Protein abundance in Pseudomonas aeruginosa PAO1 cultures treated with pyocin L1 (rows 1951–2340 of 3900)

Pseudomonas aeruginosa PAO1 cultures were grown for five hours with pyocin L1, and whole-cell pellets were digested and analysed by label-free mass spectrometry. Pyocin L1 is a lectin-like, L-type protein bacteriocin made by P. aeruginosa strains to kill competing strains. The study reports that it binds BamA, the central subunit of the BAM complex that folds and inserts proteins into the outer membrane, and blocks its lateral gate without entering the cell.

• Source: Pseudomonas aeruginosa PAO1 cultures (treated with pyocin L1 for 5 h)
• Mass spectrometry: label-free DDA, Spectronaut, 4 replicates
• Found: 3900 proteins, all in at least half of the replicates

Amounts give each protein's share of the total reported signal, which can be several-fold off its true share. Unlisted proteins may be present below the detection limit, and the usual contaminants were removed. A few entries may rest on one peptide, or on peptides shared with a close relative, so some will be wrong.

• gtrS Sensor histidine kinase GtrS [Q9HZ47] | 56 ppm
• PA2542 Translocation/assembly module TamB [Q9I0U2] | 56 ppm
• PA2988 Lipoprotein-releasing ABC transporter permease subunit [Q9HZL6] | 56 ppm
• PA2986 Lipoprotein-releasing ABC transporter permease subunit [Q9HZL8] | 56 ppm
• PA2020 Probable transcriptional regulator [G3XCU9] | 56 ppm
• holB DNA polymerase III subunit delta' [P52024] | 56 ppm
• betI HTH-type transcriptional regulator BetI [Q9HTJ0] | 56 ppm
• quiP Acyl-homoserine lactone acylase QuiP [Q9I4U2] | 56 ppm
• PA4478 dTTP/UTP pyrophosphatase [Q9HVU3] | 56 ppm
• katE Catalase HPII [Q9I1W8] | 56 ppm
• PA1539 HTH tetR-type domain-containing protein [Q9I3H4] | 56 ppm
• dctA2 C4-dicarboxylate transport protein 2 [Q9I4F5] | 56 ppm
• PA3526 Probable outer membrane protein [Q9HY83] | 55 ppm
• PA3793 Lipoprotein [Q9HXK4] | 55 ppm
• argE Acetylornithine deacetylase [Q9HTY4] | 55 ppm
• cobL Precorrin-6Y C(5,15)-methyltransferase [decarboxylating] [Q9HZU0] | 55 ppm
• PA3352 Flagellar protein FlgN [Q9HYP4] | 55 ppm
• PA1354 YCII-related domain-containing protein [Q9I3Z0] | 55 ppm
• PA1200 O-methyltransferase [Q9I4D8] | 55 ppm
• narG nitrate reductase (quinone) [G3XCX1] | 55 ppm
• dgcA DgcA, Dimethylglycine catabolism [Q9HTG6] | 55 ppm
• phhR HTH-type transcriptional regulatory protein TyrR [Q9I572] | 55 ppm
• PA1654 Probable aminotransferase [Q9I371] | 55 ppm
• PA1066 Probable short-chain dehydrogenase [Q9I4Q8] | 55 ppm
• plcB Phospholipase C, PlcB [Q9I7A4] | 55 ppm
• glcE Glycolate oxidase subunit GlcE [Q9HTK4] | 55 ppm
• ilvH Acetolactate synthase small subunit [Q9HVA1] | 55 ppm
• PA1565 Probable oxidoreductase [Q9I3F2] | 55 ppm
• PA2821 Probable glutathione S-transferase [Q9I022] | 55 ppm
• creB Two-component response regulator CreB [Q9I655] | 55 ppm
• pstS Phosphate-binding protein PstS [G3XDA8] | 55 ppm
• PA4185 Probable transcriptional regulator [Q9HWJ6] | 55 ppm
• pldA Phospholipase D [Q9HYC2] | 55 ppm
• PA0076 Type VI secretion system-associated protein TagF [Q9I756] | 55 ppm
• PA0128 Alkylphosphonate utilization protein [Q9I704] | 55 ppm
• rlmD 23S rRNA (uracil(1939)-C(5))-methyltransferase RlmD [Q9I525] | 55 ppm
• PA0039 DUF1161 domain-containing protein [Q9I793] | 55 ppm
• PA2503 SMI1/KNR4 family protein [Q9I0X9] | 55 ppm
• PA0568 DUF6985 domain-containing protein [Q9I5W8] | 54 ppm
• wspE histidine kinase [Q9HXT7] | 54 ppm
• PA2729 Uncharacterized protein [Q9I0B3] | 54 ppm
• tesB Acyl-CoA thioesterase II [Q9HX74] | 54 ppm
• PA2577 Probable transcriptional regulator [Q9I0Q9] | 54 ppm
• pvdF phosphoribosylglycinamide formyltransferase 1 [Q9I184] | 54 ppm
• cysD Sulfate adenylyltransferase subunit 2 [O50273] | 54 ppm
• waaC Lipopolysaccharide heptosyltransferase 1 [Q9HUF5] | 54 ppm
• pelA PelA [Q9HZE4] | 54 ppm
• PA1014 Probable glycosyl transferase [Q9I4V9] | 54 ppm
• dgcP Diguanylate cyclase DgcP [Q9HT84] | 54 ppm
• PA0862 TenA family transcriptional regulator [Q9I579] | 54 ppm
• PA2010 Probable transcriptional regulator [Q9I2A1] | 54 ppm
• pcaD Beta-ketoadipate enol-lactone hydrolase [Q9I6Q7] | 54 ppm
• PA0496 Carboxyltransferase domain-containing protein [Q9I622] | 54 ppm
• PA5062 Polyhydroxyalkanoic acid system protein [Q9HUC1] | 53 ppm
• PA0540 MAPEG family protein [Q9I5Z6] | 53 ppm
• PA5456 Glycosyltransferase [Q9HTB4] | 53 ppm
• PA2601 Probable transcriptional regulator [Q9I0N6] | 53 ppm
• PA1617 Probable AMP-binding enzyme [Q9I3A5] | 53 ppm
• PA4492 DUF2135 domain-containing protein [Q9HVS9] | 53 ppm
• PA0115 N-acetyltransferase domain-containing protein [Q9I717] | 53 ppm
• PA4796 Glycine cleavage system protein H [Q9HV12] | 53 ppm
• PA0919 Bacterial virulence domain-containing protein [Q9I538] | 53 ppm
• aotM Histidine/lysine/arginine/ornithine transport system permease protein HisM [G3XCZ5] | 53 ppm
• PA1741 GST N-terminal domain-containing protein [Q9I2Z6] | 53 ppm
• iscR IscR [Q9HXI7] | 53 ppm
• PA4023 Arginine/agmatine antiporter [Q9HX04] | 53 ppm
• PA1048 Probable outer membrane protein [Q9I4S6] | 53 ppm
• PA0308 Serine aminopeptidase S33 domain-containing protein [Q9I6I3] | 53 ppm
• PA0715 RNA-directed DNA polymerase [Q9I5L3] | 53 ppm
• PA0065 5'-nucleotidase [Q9I767] | 53 ppm
• PA0007 Cytochrome c domain-containing protein [Q9I7B9] | 53 ppm
• PA3106 Uncharacterized oxidoreductase PA3106 [Q51576] | 53 ppm
• amrZ Transcription factor AmrZ [G3XCY4] | 53 ppm
• rpe Ribulose-phosphate 3-epimerase [Q9I5T1] | 53 ppm
• rmd GDP-6-deoxy-D-mannose reductase [Q9HTB6] | 52 ppm
• PA2954 DUF1285 domain-containing protein [Q9HZP4] | 52 ppm
• PA4078 Probable nonribosomal peptide synthetase [Q9HWV0] | 52 ppm
• ureD Urease accessory protein UreD [Q9HUU9] | 52 ppm
• opdP Glycine-glutamate dipeptide porin OpdP [Q9HVS0] | 52 ppm
• rtcA RNA 3'-terminal phosphate cyclase [Q9HVJ9] | 52 ppm
• phoU Phosphate-specific transport system accessory protein PhoU homolog [Q51547] | 52 ppm
• PA4318 RDD domain-containing protein [Q9HW83] | 52 ppm
• PA2410 Metal ABC transporter substrate-binding protein [Q9I171] | 52 ppm
• phzH asparagine synthase (glutamine-hydrolyzing) [Q9I781] | 52 ppm
• uppS Ditrans,polycis-undecaprenyl-diphosphate synthase ((2E,6E)-farnesyl-diphosphate specific) [Q9HXY2] | 52 ppm
• dauA FAD-dependent catabolic D-arginine dehydrogenase DauA [Q9HXE3] | 52 ppm
• pslH PslH [Q9I1N1] | 52 ppm
• rsmC Ribosomal RNA small subunit methyltransferase C [Q9HVG4] | 52 ppm
• PA0623 Probable bacteriophage protein [Q9I5S9] | 52 ppm
• PA3669 DUF4340 domain-containing protein [Q9HXX1] | 52 ppm
• cobT Nicotinate-nucleotide--dimethylbenzimidazole phosphoribosyltransferase [Q9I465] | 52 ppm
• PA1088 Methyltransferase domain-containing protein [Q9I4P1] | 52 ppm
• PA3886 TIGR01459 family HAD-type hydrolase [Q9HXC6] | 52 ppm
• rluE Ribosomal large subunit pseudouridine synthase E [Q9HX48] | 52 ppm
• PA2957 Probable transcriptional regulator [Q9HZP1] | 52 ppm
• holA DNA polymerase III subunit delta [Q9HX31] | 52 ppm
• phoB Phosphate regulon transcriptional regulatory protein PhoB [P23620] | 52 ppm
• PA1558 KANL3/Tex30 alpha/beta hydrolase-like domain-containing protein [Q9I3F9] | 51 ppm
• PA3312 Probable 3-hydroxyisobutyrate dehydrogenase [Q9HYT2] | 51 ppm
• murB UDP-N-acetylenolpyruvoylglucosamine reductase [Q9HZM7] | 51 ppm
• cpoB Cell division coordinator CpoB [G3XDB2] | 51 ppm
• PA1039 UPF0225 protein PA1039 [Q9I4T5] | 51 ppm
• xcpR Type II secretion system protein E [Q00512] | 51 ppm
• PA3535 Probable serine protease [Q9HY75] | 51 ppm
• PA2464 Secreted protein [Q9I118] | 51 ppm
• PA2263 Probable 2-hydroxyacid dehydrogenase [Q9I1L0] | 51 ppm
• thyA Thymidylate synthase [Q9I6F1] | 51 ppm
• PA5474 Probable metalloprotease [Q9HT96] | 51 ppm
• PA1113 Probable ATP-binding/permease fusion ABC transporter [Q9I4M2] | 51 ppm
• PA1668 Type IV / VI secretion system DotU domain-containing protein [Q9I357] | 51 ppm
• rlmH Ribosomal RNA large subunit methyltransferase H [Q9HX23] | 51 ppm
• waaA 3-deoxy-D-manno-octulosonic acid transferase [Q9HUH7] | 50 ppm
• PA5003 GNAT family N-acetyltransferase [Q9HUG2] | 50 ppm
• PA4702 Pentapeptide repeat-containing protein [Q9HV95] | 50 ppm
• argP HTH-type transcriptional regulator ArgP [Q9HW38] | 50 ppm
• PA3759 Probable aminotransferase [Q9HXN6] | 50 ppm
• cheZ Protein phosphatase CheZ [Q51434] | 50 ppm
• PA3853 Chloramphenicol acetyltransferase [Q9HXF3] | 50 ppm
• PA4685 Chromosome partitioning protein [Q9HVB0] | 50 ppm
• arcD Arginine/ornithine antiporter [P18275] | 50 ppm
• PA1817 SnoaL-like domain-containing protein [Q9I2S8] | 50 ppm
• PA0328 Autotransporter domain-containing protein [Q9I6G3] | 50 ppm
• glsA Glutaminase [Q9I387] | 50 ppm
• PA3212 Probable ATP-binding component of ABC transporter [Q9HZ28] | 50 ppm
• PA3234 Probable sodium:solute symporter [Q9HZ06] | 50 ppm
• rep ATP-dependent DNA helicase Rep [Q9HTQ8] | 50 ppm
• kefB Glutathione-regulated potassium-efflux system protein KefB [Q9I4D1] | 50 ppm
• wspB CheW-like domain-containing protein [Q9HXT4] | 50 ppm
• xcpZ Type II secretion system protein M [P25061] | 50 ppm
• PA2032 Probable transcriptional regulator [Q9I283] | 50 ppm
• PA0269 Carboxymuconolactone decarboxylase-like domain-containing protein [Q9I6M1] | 50 ppm
• PA4769 Pyruvate dehydrogenase complex repressor [Q9HV39] | 50 ppm
• cysA Sulfate/thiosulfate import ATP-binding protein CysA [Q9I6L0] | 50 ppm
• PA1997 Probable AMP-binding enzyme [Q9I2B2] | 50 ppm
• PA3905 DUF4123 domain-containing protein [Q9HXA8] | 49 ppm
• recB RecBCD enzyme subunit RecB [Q9HWB6] | 49 ppm
• spuH Polyamine transport protein PotI [Q9I6I7] | 49 ppm
• PA4387 Membrane protein FxsA [Q9HW17] | 49 ppm
• PA3568 Uncharacterized protein PA3568 [P28812] | 49 ppm
• PA1090 MobA-like NTP transferase domain-containing protein [Q9I4N9] | 49 ppm
• bamE Outer membrane protein assembly factor BamE [O68562] | 49 ppm
• PA1463 CheW-like domain-containing protein [G3XCY3] | 49 ppm
• clpS ATP-dependent Clp protease adapter protein ClpS [Q9I0L7] | 49 ppm
• rluA Dual-specificity RNA pseudouridine synthase RluA [Q9HYZ4] | 49 ppm
• PA1490 Probable transcriptional regulator [Q9I3M2] | 49 ppm
• PA4036 histidine kinase [Q9HWZ1] | 49 ppm
• PA2609 Glycosyl transferase family 3 N-terminal domain-containing protein [Q9I0M9] | 49 ppm
• pilW Type 4 fimbrial biogenesis protein PilW [G3XD15] | 49 ppm
• wapR Alpha-1,3-rhamnosyltransferase WapR [Q9HUG5] | 48 ppm
• PA4583 3'-phosphate/5'-hydroxy nucleic acid ligase [Q9HVK1] | 48 ppm
• ftsI Peptidoglycan D,D-transpeptidase FtsI [G3XD46] | 48 ppm
• PA1016 Thiolase C-terminal domain-containing protein [Q9I4V7] | 48 ppm
• PA0389 Methionine biosynthesis protein MetW [Q9I6A6] | 48 ppm
• motB Chemotaxis protein MotB [Q9HUL2] | 48 ppm
• PA5236 Probable aromatic hydrocarbon reductase [Q9HTV4] | 48 ppm
• rhlI Acyl-homoserine-lactone synthase [P54291] | 48 ppm
• vgrG1c Type VI secretion system spike protein VgrG1c [Q9I0F3] | 48 ppm
• PA4571 Probable cytochrome c [Q9HVL3] | 48 ppm
• gmhB D-glycero-beta-D-manno-heptose-1,7-bisphosphate 7-phosphatase [Q9I7C0] | 48 ppm
• PA0436 Probable transcriptional regulator [Q9I681] | 48 ppm
• PA4290 Probable chemotaxis transducer [Q9HWB0] | 48 ppm
• pdhA Pyruvate dehydrogenase E1 component subunit alpha [Q9HYI8] | 48 ppm
• PA2858 ABC3 transporter permease protein domain-containing protein [Q9HZY6] | 48 ppm
• PA4869 Uncharacterized protein [Q9HUU4] | 48 ppm
• mdcC Malonate decarboxylase acyl carrier protein [Q9I6S8] | 48 ppm
• PA4643 Secreted protein [Q9HVE9] | 48 ppm
• rrmA rRNA methyltransferase [Q9I4H6] | 48 ppm
• PA3204 Probable two-component response regulator [Q9HZ36] | 48 ppm
• PA1062 N-acetyltransferase domain-containing protein [Q9I4R2] | 48 ppm
• PA1110 Dual-specificity RNA pseudouridine synthase RluF [Q9I4M5] | 47 ppm
• PA3850 DUF1963 domain-containing protein [Q9HXF6] | 47 ppm
• PA3855 Glutathione S-transferase family protein [Q9HXF1] | 47 ppm
• ptsN Nitrogen regulatory protein [Q9HVV4] | 47 ppm
• PA3979 DUF1820 family protein [Q9HX39] | 47 ppm
• PA1881 Probable oxidoreductase [Q9I2L6] | 47 ppm
• PA3465 Major facilitator superfamily (MFS) profile domain-containing protein [Q9HYE1] | 47 ppm
• PA3883 Probable short-chain dehydrogenase [Q9HXC9] | 47 ppm
• PA0585 Uncharacterized protein [Q9I5V2] | 47 ppm
• amiC Aliphatic amidase expression-regulating protein [P27017] | 47 ppm
• PA0988 Uncharacterized protein [Q9I4Y1] | 47 ppm
• PA4032 Probable two-component response regulator [Q9HWZ5] | 47 ppm
• PA1093 Flagellar protein FlaG [Q9I4N7] | 47 ppm
• trmA tRNA/tmRNA (uracil-C(5))-methyltransferase [Q9HV78] | 47 ppm
• PA1663 Probable transcriptional regulator [Q9I362] | 46 ppm
• zapA Cell division protein ZapA [Q9HTW3] | 46 ppm
• cobO Corrinoid adenosyltransferase [Q9I472] | 46 ppm
• PA0148 Adenine deaminase [Q9I6Y4] | 46 ppm
• PA0111 Transmembrane protein [Q9I721] | 46 ppm
• PA2974 Probable hydrolase [Q9HZN0] | 46 ppm
• copR Two-component response regulator, CopR [Q9I034] | 46 ppm
• PA0502 Probable biotin biosynthesis protein bioH [Q9I616] | 46 ppm
• PA0634 Phage tail assembly chaperone [G3XD68] | 46 ppm
• PA0360 Sel1 repeat family protein [Q9I6D4] | 46 ppm
• PA5329 Thioesterase domain-containing protein [Q9HTM6] | 46 ppm
• PA0704 Probable amidase [Q9I5M2] | 46 ppm
• ampDh2 N-acetylmuramoyl-L-alanine amidase [Q9HT86] | 46 ppm
• spuA Probable glutamine amidotransferase [Q9I6J4] | 46 ppm
• PA3054 Peptidase M14 carboxypeptidase A domain-containing protein [Q9HZF4] | 46 ppm
• PA5279 DUF484 family protein [G3XD70] | 46 ppm
• PA0404 Putative pre-16S rRNA nuclease [Q9I699] | 46 ppm
• PA0460 DUF2780 domain-containing protein [Q9I658] | 46 ppm
• PA0272 Probable transcriptional regulator [Q9I6L8] | 46 ppm
• PA0454 Uncharacterized protein [Q9I664] | 46 ppm
• PA0803 VOC domain-containing protein [Q9I5D5] | 46 ppm
• PA0657 Uncharacterized AAA domain-containing protein ycf46 [Q9I5R4] | 46 ppm
• PA0876 Probable transcriptional regulator [Q9I569] | 46 ppm
• PA2895 Anti-sigma factor SbrR [Q9HZV2] | 46 ppm
• pcaC 4-carboxymuconolactone decarboxylase [Q9I6Q6] | 46 ppm
• PA4843 diguanylate cyclase [Q9HUW7] | 46 ppm
• PA4539 Cell division protein ZapE [Q9HVN8] | 46 ppm
• pilI Protein PilI [P43502] | 46 ppm
• fliG Flagellar motor switch protein FliG [Q51464] | 46 ppm
• ispA Geranyltranstransferase [Q9HWY4] | 45 ppm
• piuA Probable TonB-dependent siderophore receptor PiuA [G3XCY8] | 45 ppm
• PA1648 Probable oxidoreductase [Q9I377] | 45 ppm
• tssF1 Type VI secretion system component TssF1 [Q9I744] | 45 ppm
• PA5371 HotDog ACOT-type domain-containing protein [Q9HTJ3] | 45 ppm
• PA4011 Phosphatidic acid phosphatase type 2/haloperoxidase domain-containing protein [Q9HX16] | 45 ppm
• PA2201 Uncharacterized protein [Q9I1R6] | 45 ppm
• PA4323 DUF58 domain-containing protein [Q9HW78] | 45 ppm
• PA1877 Probable secretion protein [Q9I2M0] | 45 ppm
• PA0732 L,D-TPase catalytic domain-containing protein [Q9I5J7] | 45 ppm
• chpB protein-glutamate methylesterase [G3XD63] | 45 ppm
• PA5047 Peptidase M48 domain-containing protein [Q9HUD2] | 45 ppm
• PA2857 Probable ATP-binding component of ABC transporter [Q9HZY7] | 45 ppm
• PA1193 DNA-3-methyladenine glycosylase I [Q9I4E5] | 45 ppm
• PA5149 Oxidoreductase [Q9HU35] | 45 ppm
• pabB aminodeoxychorismate synthase [Q9I2Y1] | 45 ppm
• PA2722 CENP-V/GFA domain-containing protein [Q9I0C0] | 45 ppm
• PA3205 LTXXQ domain protein [Q9HZ35] | 45 ppm
• PA1530 Transmembrane protein [Q9I3I3] | 45 ppm
• PA2365 Type VI secretion system contractile sheath small subunit [Q9I1B4] | 45 ppm
• waaP Lipopolysaccharide core heptose(I) kinase WaaP [Q9HUF7] | 45 ppm
• PA1733 Peptidase [Q9I304] | 45 ppm
• gltR Transcriptional regulatory protein GltR [G3XCY6] | 45 ppm
• PA3426 Probable enoyl CoA-hydratase/isomerase [Q9HYH9] | 45 ppm
• trpF N-(5'-phosphoribosyl)anthranilate isomerase [Q59649] | 45 ppm
• PA3450 Probable antioxidant protein [Q9HYF6] | 44 ppm
• PA1264 Probable transcriptional regulator [Q9I480] | 44 ppm
• PA4899 Probable aldehyde dehydrogenase [Q9HUR4] | 44 ppm
• PA4788 MaoC-like domain-containing protein [Q9HV20] | 44 ppm
• PA0073 Probable ATP-binding component of ABC transporter [Q9I759] | 44 ppm
• impA Immunomodulating metalloprotease [Q9I5W4] | 44 ppm
• PA1655 Probable glutathione S-transferase [Q9I370] | 44 ppm
• PA1357 YbaK/aminoacyl-tRNA synthetase-associated domain-containing protein [Q9I3Y7] | 44 ppm
• PA2756 3-isopropylmalate dehydratase large subunit [Q9I087] | 44 ppm
• PA1608 Probable chemotaxis transducer [Q9I3B3] | 44 ppm
• recQ DNA helicase RecQ [Q9HYQ1] | 44 ppm
• lpxH UDP-2,3-diacylglucosamine hydrolase [Q9I2V0] | 44 ppm
• PA5096 Probable binding protein component of ABC transporter [Q9HU87] | 44 ppm
• PA2778 Peptidase C39-like domain-containing protein [Q9I065] | 44 ppm
• flgK Flagellar hook-associated protein 1 [Q9I4P3] | 44 ppm
• PA3689 Probable transcriptional regulator [Q9HXV1] | 44 ppm
• PA2799 PilZ domain-containing protein [Q9I044] | 44 ppm
• PA1383 Uncharacterized protein [Q9I3W1] | 44 ppm
• PA0658 Probable short-chain dehydrogenase [Q9I5R3] | 44 ppm
• fliF Flagellar M-ring protein [Q51463] | 44 ppm
• pilV Type 4 fimbrial biogenesis protein PilV [G3XD84] | 44 ppm
• PA5484 histidine kinase [Q9HT87] | 44 ppm
• PA5114 DUF2339 domain-containing protein [Q9HU70] | 43 ppm
• PA2955 DUF4823 domain-containing protein [Q9HZP3] | 43 ppm
• PA3623 Lipoprotein NlpD/LppB homolog [P45682] | 43 ppm
• PA4513 Probable oxidoreductase [Q9HVQ8] | 43 ppm
• PA3066 Isochorismatase-like domain-containing protein [Q9HZE2] | 43 ppm
• murI Glutamate racemase [Q9HVD0] | 43 ppm
• tli3 Type VI lipase immunity protein Tli3 [Q9I6M8] | 43 ppm
• PA5247 UPF0178 protein PA5247 [Q9HTU7] | 43 ppm
• PA3631 Sulphur transport domain-containing protein [Q9HXZ9] | 43 ppm
• fumC2 Fumarate hydratase class II 2 [Q51404] | 43 ppm
• trhO tRNA uridine(34) hydroxylase [Q9I583] | 43 ppm
• algQ Transcriptional regulatory protein AlgQ [P15275] | 43 ppm
• PA1759 Probable transcriptional regulator [Q9I2Y0] | 43 ppm
• PA2731 Uncharacterized protein [Q9I0B1] | 43 ppm
• PA2121 Probable transcriptional regulator [Q9I1Z4] | 43 ppm
• PA3003 Peptidoglycan-binding protein CsiV [Q9HZK2] | 43 ppm
• PA0392 Uncharacterized protein PA0392 [P25254] | 43 ppm
• PA4705 Haem-binding uptake Tiki superfamily ChaN domain-containing protein [Q9HV92] | 43 ppm
• PA2222 DUF3218 domain-containing protein [Q9I1P7] | 43 ppm
• pilC Type IV pilus assembly protein PilC [P22609] | 43 ppm
• PA0312 Uncharacterized protein [Q9I6H9] | 43 ppm
• mvfR Multiple virulence factor regulator MvfR [Q9I4X0] | 43 ppm
• PA5307 Dicarboxylate transport domain-containing protein [Q9HTP7] | 42 ppm
• usg USG-1 protein homolog [O87014] | 42 ppm
• PA0461 Phospholipid/glycerol acyltransferase domain-containing protein [Q9I657] | 42 ppm
• PA3575 Cytochrome b561 bacterial/Ni-hydrogenase domain-containing protein [Q9HY45] | 42 ppm
• icp Inhibitor of cysteine peptidase [Q9I5G0] | 42 ppm
• PA4358 Ferrous iron transport protein B [Q9HW43] | 42 ppm
• tadZ TadZ [Q9HW97] | 42 ppm
• PA0052 Cupin domain-containing protein [Q9I780] | 42 ppm
• PA3748 HlyC/CorC family transporter [Q9HXP6] | 42 ppm
• PA1408 Uncharacterized protein [Q9I3T6] | 42 ppm
• PA1575 Exonuclease domain-containing protein [Q9I3E2] | 42 ppm
• pabC aminodeoxychorismate lyase [Q9HZN6] | 42 ppm
• tse2 Toxin Tse2 [Q9I0E0] | 42 ppm
• aat Leucyl/phenylalanyl-tRNA--protein transferase [Q9I0M1] | 42 ppm
• PA3453 UPF0502 protein PA3453 [Q9HYF3] | 42 ppm
• PA2067 Probable hydrolase [Q9I248] | 42 ppm
• PA3949 TIGR03862 family flavoprotein [Q9HX67] | 42 ppm
• prmA Ribosomal protein L11 methyltransferase [Q9HUW3] | 41 ppm
• ftsQ Cell division protein FtsQ [G3XDA7] | 41 ppm
• PA4975 NAD(P)H quinone oxidoreductase [Q9HUJ0] | 41 ppm
• PA0285 EAL domain-containing protein [Q9I6K5] | 41 ppm
• pcrD Type III secretory apparatus protein PcrD [Q9I327] | 41 ppm
• PA0787 ATPase AAA-type core domain-containing protein [Q9I5F1] | 41 ppm
• PA4709 Probable hemin degrading factor [Q9HV89] | 41 ppm
• rlmG Ribosomal RNA large subunit methyltransferase G [Q9HVH4] | 41 ppm
• PA2448 Amidohydrolase 3 domain-containing protein [Q9I134] | 41 ppm
• anmK Anhydro-N-acetylmuramic acid kinase [Q9I5Q5] | 41 ppm
• fliS Flagellar secretion chaperone FliSB [Q9I4N6] | 41 ppm
• PA5181 Probable oxidoreductase [Q9HU08] | 41 ppm
• lolD Lipoprotein-releasing system ATP-binding protein LolD [Q9HZL7] | 41 ppm
• fha1 Fha1 [Q9I751] | 41 ppm
• PA0549 Uncharacterized protein [Q9I5Y7] | 41 ppm
• ydiU Protein nucleotidyltransferase YdiU [Q9HUE6] | 41 ppm
• PA4373 DUF1513 domain-containing protein [Q9HW29] | 41 ppm
• pslG PslG [Q9I1N2] | 41 ppm
• PA4060 Methyltransferase [Q9HWW8] | 41 ppm
• PA0495 Carboxyltransferase domain-containing protein [Q9I623] | 41 ppm
• PA3133 Probable transcriptional regulator [Q9HZ91] | 40 ppm
• aruR Transcriptional regulatory protein AruR [Q9HUI2] | 40 ppm
• lgt Phosphatidylglycerol--prolipoprotein diacylglyceryl transferase [Q9I6F2] | 40 ppm
• PA0920 Phosphatidylglycerol lysyltransferase [Q9I537] | 40 ppm
• PA5395 Nuclear transport factor 2 family protein [Q9HTG9] | 40 ppm
• PA2942 Probable magnesium chelatase [Q9HZQ5] | 40 ppm
• PA4659 Probable transcriptional regulator [Q9HVD3] | 40 ppm
• PA0339 NRDE family protein [Q9I6F4] | 40 ppm
• PA5055 Gamma-butyrobetaine hydroxylase-like N-terminal domain-containing protein [G3XD27] | 40 ppm
• PA3346 Probable two-component response regulator [Q9HYP9] | 40 ppm
• PA1433 EAL domain-containing protein [Q9I3R4] | 40 ppm
• PA3693 Macro domain-containing protein PA3693 [Q9HXU7] | 40 ppm
• ptpA protein-tyrosine-phosphatase [Q9HZM6] | 40 ppm
• PA4497 Tripeptide-binding protein [Q9HVS4] | 40 ppm
• bphP Bacteriophytochrome [Q9HWR3] | 40 ppm
• PA1605 Amidohydrolase-related domain-containing protein [Q9I3B6] | 40 ppm
• hpcB Homoprotocatechuate 2,3-dioxygenase [Q9HWQ7] | 40 ppm
• parR Two-component response regulator, ParR [Q9I2U3] | 40 ppm
• PA0221 Probable aminotransferase [Q9I6R7] | 40 ppm
• tadA tRNA-specific adenosine deaminase [Q9HXM8] | 40 ppm
• PA4171 Probable protease [Q9HWL0] | 40 ppm
• PA0947 Uncharacterized protein [Q9I511] | 40 ppm
• wbpW mannose-1-phosphate guanylyltransferase [Q9HTB7] | 40 ppm
• PA3304 Membrane fusion protein biotin-lipoyl like domain-containing protein [Q9HYU0] | 40 ppm
• PA4487 DUF2135 domain-containing protein [Q9HVT4] | 40 ppm
• PA2029 Helix-turn-helix domain-containing protein [Q9I286] | 40 ppm
• PA1157 Probable two-component response regulator [Q9I4I0] | 39 ppm
• PA3419 UPF0162 protein PA3419 [Q9HYI6] | 39 ppm
• fdnH Formate dehydrogenase iron-sulfur subunit [Q9HUZ8] | 39 ppm
• PA1123 PA1123-like domain-containing protein [Q9I4L2] | 39 ppm
• PA0756 Probable two-component response regulator [Q9I5H3] | 39 ppm
• flhF Flagellar biosynthesis protein FlhF [Q9I3P8] | 39 ppm
• PA1730 Circularly permuted ATP-grasp type 2 domain-containing protein [Q9I307] | 39 ppm
• cheD Probable chemoreceptor glutamine deamidase CheD [Q9I6V8] | 39 ppm
• PA4198 Probable AMP-binding enzyme [Q9HWI3] | 39 ppm
• wspD CheW-like domain-containing protein [Q9HXT6] | 39 ppm
• PA4795 Uncharacterized protein [Q9HV13] | 39 ppm
• rbsC Membrane protein component of ABC ribose transporter [Q9I2F6] | 39 ppm
• pcaR Transcriptional regulator PcaR [Q9I6X7] | 39 ppm
• PA3188 Probable permease of ABC sugar transporter [Q9HZ50] | 39 ppm
• PA5428 Probable transcriptional regulator [Q9HTD8] | 39 ppm
• phaC2 Poly(3-hydroxyalkanoic acid) synthase 2 [G3XCZ9] | 39 ppm
• PA5433 N-acetyltransferase domain-containing protein [Q9HTD3] | 39 ppm
• PA3503 VOC domain-containing protein [Q9HYA6] | 39 ppm
• PA1225 Probable NAD(P)H dehydrogenase [Q9I4B3] | 39 ppm
• mifR MifR [Q9HT62] | 39 ppm
• inaA InaA protein [Q9HW24] | 39 ppm
• PA2433 Secreted protein [Q9I149] | 39 ppm
• rlmE Ribosomal RNA large subunit methyltransferase E [P95454] | 39 ppm
• PA2539 Tyrosine specific protein phosphatases domain-containing protein [Q9I0U5] | 39 ppm
• PA1995 MmcQ/YjbR family DNA-binding protein [Q9I2B4] | 39 ppm
• brlR Transcriptional regulator BrlR [Q9HUT5] | 39 ppm
• PA4518 VOC domain-containing protein [Q9HVQ4] | 39 ppm
• aroK Shikimate kinase [P34003] | 39 ppm
• PA5007 Lipopolysaccharide kinase [Q9HUF8] | 39 ppm
• PA1164 THIF-type NAD/FAD binding fold domain-containing protein [Q9I4H3] | 38 ppm
• PA3765 DUF2239 family protein [Q9HXN0] | 38 ppm
• PA4278 SPOR domain-containing protein [Q9HWC2] | 38 ppm
• PA2321 Gluconokinase [G3XD53] | 38 ppm
• PA0361 Glutathione hydrolase proenzyme [Q9I6D3] | 38 ppm
• cyaY Iron-sulfur cluster assembly protein CyaY [Q9HTS5] | 38 ppm
• nhaP Na(+)/H(+) antiporter NhaP [G3XD29] | 38 ppm
• PA0318 Fumarylacetoacetase-like C-terminal domain-containing protein [Q9I6H3] | 38 ppm
• PA4736 DUF2845 domain-containing protein [Q9HV63] | 38 ppm
• loxA Lipoxygenase LoxA [Q9I4G8] | 38 ppm
• PA1397 Probable two-component response regulator [Q9I3U7] | 38 ppm
• ccoP2 Cbb3-type cytochrome c oxidase subunit [Q9I3G2] | 38 ppm
• folM Dihydromonapterin reductase [Q9HYG9] | 38 ppm
• ppiA Peptidyl-prolyl cis-trans isomerase A [Q59641] | 38 ppm
• PA3285 Probable sigma-70 factor, ECF subfamily [Q9HYV8] | 38 ppm
• mtgA Biosynthetic peptidoglycan transglycosylase [Q9I6B7] | 38 ppm
• flgG Flagellar basal-body rod protein FlgG [Q9I4P7] | 38 ppm